# Pseudomonas aeruginosa Putative amino acid ABC transporter, permease protein (PA14_67040) [A0A0H2ZIF9]

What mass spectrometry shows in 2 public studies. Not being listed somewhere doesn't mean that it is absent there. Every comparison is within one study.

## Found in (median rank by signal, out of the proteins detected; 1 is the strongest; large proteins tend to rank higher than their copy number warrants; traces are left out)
- cultured cells | #2200 of 4400 (1 study)

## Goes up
- nutrient-replete growth vs 48 h nitrogen starvation [Pseudomonas aeruginosa UCBPP-PA14 cells in MOPS minimal medium]: 1.7-fold (n=4)

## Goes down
- 10 h vs 1 h of growth [Pseudomonas aeruginosa PA14 liquid cultures]: 1.6-fold (n=4)